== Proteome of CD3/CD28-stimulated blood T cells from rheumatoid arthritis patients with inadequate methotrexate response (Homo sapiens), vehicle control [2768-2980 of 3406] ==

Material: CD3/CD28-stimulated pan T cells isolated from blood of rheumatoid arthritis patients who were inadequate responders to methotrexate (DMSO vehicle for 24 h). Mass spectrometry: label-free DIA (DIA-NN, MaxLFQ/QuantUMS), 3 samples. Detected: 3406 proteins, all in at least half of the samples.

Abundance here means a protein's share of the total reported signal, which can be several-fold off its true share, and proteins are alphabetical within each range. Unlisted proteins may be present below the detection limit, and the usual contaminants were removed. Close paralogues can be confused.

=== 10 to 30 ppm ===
ABHD12 (Lysophosphatidylserine lipase ABHD12); ACSF3 (Malonate--CoA ligase ACSF3, mitochondrial); ACTR10 (Actin-related protein 10); AHCTF1 (Protein ELYS); ALDH1B1 (Aldehyde dehydrogenase X, mitochondrial); ALDH3A2 (Aldehyde dehydrogenase family 3 member A2); ALDH4A1 (Delta-1-pyrroline-5-carboxylate dehydrogenase, mitochondrial); ANK3 (Ankyrin-3); APOL3 (Apolipoprotein L3); ARMCX3 (Armadillo repeat-containing X-linked protein 3); ASH2L (Set1/Ash2 histone methyltransferase complex subunit ASH2).
ATAD2 (ATPase family AAA domain-containing protein 2); ATP1B1 (Sodium/potassium-transporting ATPase subunit beta-1); ATP6V0A1 (V-type proton ATPase 116 kDa subunit a 1); BAZ2A (Bromodomain adjacent to zinc finger domain protein 2A); BCL11B (B-cell lymphoma/leukemia 11B); C1orf174 (UPF0688 protein C1orf174); CASP4 (Caspase-4); CC2D1B (Coiled-coil and C2 domain-containing protein 1B); CCNK (Cyclin-K); CD59 (CD59 glycoprotein); CDC27 (Cell division cycle protein 27 homolog).
CDKAL1 (Threonylcarbamoyladenosine tRNA methylthiotransferase); CGAS (Cyclic GMP-AMP synthase); CLYBL (Citramalyl-CoA lyase, mitochondrial); CMPK1 (UMP-CMP kinase); CTDP1 (RNA polymerase II subunit A C-terminal domain phosphatase); CWC22 (Pre-mRNA-splicing factor CWC22 homolog); CYLD (Ubiquitin carboxyl-terminal hydrolase CYLD); DCAF7 (DDB1- and CUL4-associated factor 7); DDX31 (ATP-dependent DNA helicase DDX31); DGKZ (Diacylglycerol kinase zeta); DMBT1 (Scavenger receptor cysteine-rich domain-containing protein DMBT1).
DPP8 (Dipeptidyl peptidase 8); DUSP4 (Dual specificity protein phosphatase 4); EIF1AD (Probable RNA-binding protein EIF1AD); ELOA (Elongin-A); ELP1 (Elongator complex protein 1); ELP3 (Elongator complex protein 3); ERLIN1 (Erlin-1); ETFDH (Electron transfer flavoprotein-ubiquinone oxidoreductase, mitochondrial); EXOC5 (Exocyst complex component 5); EXOSC5 (Exosome complex component RRP46); EZH2 (Histone-lysine N-methyltransferase EZH2).
FBXO7 (F-box only protein 7); FCGR2A (Low affinity immunoglobulin gamma Fc region receptor II-a); FIBP (Acidic fibroblast growth factor intracellular-binding protein); FKBP15 (FK506-binding protein 15); GCLC (Glutamate--cysteine ligase catalytic subunit); GET3 (ATPase GET3); GNPNAT1 (Glucosamine 6-phosphate N-acetyltransferase); GOLGB1 (Golgin subfamily B member 1); GPD1L (Glycerol-3-phosphate dehydrogenase 1-like protein); GPN1 (GPN-loop GTPase 1); GTF3C3 (General transcription factor 3C polypeptide 3).
HDHD2 (Haloacid dehalogenase-like hydrolase domain-containing protein 2); HECTD1 (E3 ubiquitin-protein ligase HECTD1); IST1 (IST1 homolog); ISYNA1 (Inositol-3-phosphate synthase 1); L2HGDH (L-2-hydroxyglutarate dehydrogenase, mitochondrial); LAG3 (Lymphocyte activation gene 3 protein); LGALS8 (Galectin-8); LIG1 (DNA ligase 1); LRWD1 (Leucine-rich repeat and WD repeat-containing protein 1); LTB (Lymphotoxin-beta); MAP2K4 (Dual specificity mitogen-activated protein kinase kinase 4).
MAP3K4 (Mitogen-activated protein kinase kinase kinase 4); MAPK14 (Mitogen-activated protein kinase 14); MBNL1 (Muscleblind-like protein 1); METTL13 (eEF1A lysine and N-terminal methyltransferase); MIA3 (Transport and Golgi organization protein 1 homolog); MIER1 (Mesoderm induction early response protein 1); MPC2 (Mitochondrial pyruvate carrier 2); MRI1 (Methylthioribose-1-phosphate isomerase); MRPL1 (Large ribosomal subunit protein uL1m); MRPL21 (Large ribosomal subunit protein bL21m); MRPS34 (Small ribosomal subunit protein mS34).
MRPS35 (Small ribosomal subunit protein mS35); MS4A1 (B-lymphocyte antigen CD20); MSI2 (RNA-binding protein Musashi homolog 2); MSMO1 (Methylsterol monooxygenase 1); MTHFS (5-formyltetrahydrofolate cyclo-ligase); MYOF (Myoferlin); NAPRT (Nicotinate phosphoribosyltransferase); NBN (Nibrin); NIF3L1 (NIF3-like protein 1); OARD1 (ADP-ribose glycohydrolase OARD1); ORC1 (Origin recognition complex subunit 1).
OTUD4 (OTU domain-containing protein 4); PAAF1 (Proteasomal ATPase-associated factor 1); PAXX (Protein PAXX); PBRM1 (Protein polybromo-1); PDE6D (Retinal rod rhodopsin-sensitive cGMP 3',5'-cyclic phosphodiesterase subunit delta); PDLIM5 (PDZ and LIM domain protein 5); PIGT (GPI-anchor transamidase component PIGT); PINX1 (PIN2/TERF1-interacting telomerase inhibitor 1); PIP5K1A (Phosphatidylinositol 4-phosphate 5-kinase type-1 alpha); POFUT1 (GDP-fucose protein O-fucosyltransferase 1); POLR1C (DNA-directed RNA polymerases I and III subunit RPAC1).
PPA2 (Inorganic pyrophosphatase 2, mitochondrial); PPP2R5A (Serine/threonine-protein phosphatase 2A 56 kDa regulatory subunit alpha isoform); PQBP1 (Polyglutamine-binding protein 1); PRKAG1 (5'-AMP-activated protein kinase subunit gamma-1); PRKCQ (Protein kinase C theta type); PSMG2 (Proteasome assembly chaperone 2); PTPRJ (Receptor-type tyrosine-protein phosphatase eta); PWP1 (Periodic tryptophan protein 1 homolog); RAB13 (Ras-related protein Rab-13); RAB37 (Ras-related protein Rab-37); RAB43 (Ras-related protein Rab-43).
RABL6 (Rab-like protein 6); RB1 (Retinoblastoma-associated protein); RBM10 (RNA-binding protein 10); RBM27 (RNA-binding protein 27); RNGTT (mRNA-capping enzyme); RPP30 (Ribonuclease P protein subunit p30); RPUSD2 (Pseudouridylate synthase RPUSD2); RRM2 (Ribonucleoside-diphosphate reductase subunit M2); RRP36 (Ribosomal RNA processing protein 36 homolog); RRP8 (Ribosomal RNA-processing protein 8); S100A14 (Protein S100-A14).
SAMD1 (Sterile alpha motif domain-containing protein 1); SDHC (Succinate dehydrogenase cytochrome b560 subunit, mitochondrial); SEC11C (Signal peptidase complex catalytic subunit SEC11C); SEC16A (Protein transport protein Sec16A); SEC24A (Protein transport protein Sec24A); SEL1L (Protein sel-1 homolog 1); SELP (P-selectin); SERPINB8 (Serpin B8); SH3GL1 (Endophilin-A2); SKAP1 (Src kinase-associated phosphoprotein 1); SLAIN2 (SLAIN motif-containing protein 2).
SLC25A32 (Solute carrier family 25 member 32); SMARCAD1 (SWI/SNF-related matrix-associated actin-dependent regulator of chromatin subfamily A containing DEAD/H box 1); SP100 (Nuclear autoantigen Sp-100); SREK1 (Splicing regulatory glutamine/lysine-rich protein 1); STX5 (Syntaxin-5); SURF6 (Surfeit locus protein 6); TBCC (Tubulin-specific chaperone C); THNSL1 (Threonine synthase-like 1); THOC5 (THO complex subunit 5); TMEM70 (Transmembrane protein 70, mitochondrial); TNIK (TRAF2 and NCK-interacting protein kinase).
TRIM26 (Tripartite motif-containing protein 26); TXNDC9 (Thioredoxin domain-containing protein 9); TXNRD2 (Thioredoxin reductase 2, mitochondrial); TYMP (Thymidine phosphorylase); UAP1 (UDP-N-acetylhexosamine pyrophosphorylase); UBE2Z (Ubiquitin-conjugating enzyme E2 Z); VIRMA (Protein virilizer homolog); VPS33B (Vacuolar protein sorting-associated protein 33B); VPS51 (Vacuolar protein sorting-associated protein 51 homolog); WDR33 (pre-mRNA 3' end processing protein WDR33); WDR70 (WD repeat-containing protein 70).
XRCC1 (DNA repair protein XRCC1); ZZEF1 (Zinc finger ZZ-type and EF-hand domain-containing protein 1).

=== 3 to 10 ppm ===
ARAP1 (Arf-GAP with Rho-GAP domain, ANK repeat and PH domain-containing protein 1); ARFGEF2 (Brefeldin A-inhibited guanine nucleotide-exchange protein 2); ASCC2 (Activating signal cointegrator 1 complex subunit 2); BOD1L1 (Biorientation of chromosomes in cell division protein 1-like 1); CBL (E3 ubiquitin-protein ligase CBL); CD177 (CD177 antigen); CHD3 (Chromodomain-helicase-DNA-binding protein 3); COL6A3 (Collagen alpha-3(VI) chain); COX7A2 (Cytochrome c oxidase subunit 7A2, mitochondrial); CPA4 (Carboxypeptidase A4); CPSF4 (Cleavage and polyadenylation specificity factor subunit 4); DAPP1 (Dual adapter for phosphotyrosine and 3-phosphotyrosine and 3-phosphoinositide); DCUN1D5 (DCN1-like protein 5); DEGS1 (Sphingolipid delta(4)-desaturase DES1); EFL1 (Elongation factor-like GTPase 1); ELF1 (ETS-related transcription factor Elf-1); FANCI (Fanconi anemia group I protein); FBP1 (Fructose-1,6-bisphosphatase 1); GLB1 (Beta-galactosidase); HCCS (Holocytochrome c-type synthase); HIF1AN (Hypoxia-inducible factor 1-alpha inhibitor); HIP1R (Huntingtin-interacting protein 1-related protein); IGFBP3 (Insulin-like growth factor-binding protein 3).
IGSF8 (Immunoglobulin superfamily member 8); KLC2 (Kinesin light chain 2); MCCC2 (Methylcrotonoyl-CoA carboxylase beta chain, mitochondrial); METTL3 (N(6)-adenosine-methyltransferase catalytic subunit METTL3); MFSD10 (Major facilitator superfamily domain-containing protein 10); MRPS21 (Small ribosomal subunit protein bS21m); MRPS6 (Small ribosomal subunit protein bS6m); MTOR (Serine/threonine-protein kinase mTOR); NLRX1 (NLR family member X1); PDXP (Chronophin); PECR (Peroxisomal trans-2-enoyl-CoA reductase); PLD3 (5'-3' exonuclease PLD3); PRKCI (Protein kinase C iota type); PSTPIP1 (Proline-serine-threonine phosphatase-interacting protein 1); RGS14 (Regulator of G-protein signaling 14); RRAS (Ras-related protein R-Ras); SETD3 (Actin-histidine N-methyltransferase); SLC44A1 (Choline transporter-like protein 1); SLU7 (Pre-mRNA-splicing factor SLU7); SMC6 (Structural maintenance of chromosomes protein 6); SMG8 (Nonsense-mediated mRNA decay factor SMG8); SPTLC2 (Serine palmitoyltransferase 2); SUPT4H1 (Transcription elongation factor SPT4).
SYTL1 (Synaptotagmin-like protein 1); TASOR (Protein TASOR); TNIP1 (TNFAIP3-interacting protein 1); TRAPPC5 (Trafficking protein particle complex subunit 5); UBE2T (Ubiquitin-conjugating enzyme E2 T); URB1 (Nucleolar pre-ribosomal-associated protein 1); XPC (DNA repair protein complementing XP-C cells); YRDC (Threonylcarbamoyl-AMP synthase); ZNF148 (Zinc finger protein 148); ZNF598 (E3 ubiquitin-protein ligase ZNF598); ZNF638 (Zinc finger protein 638).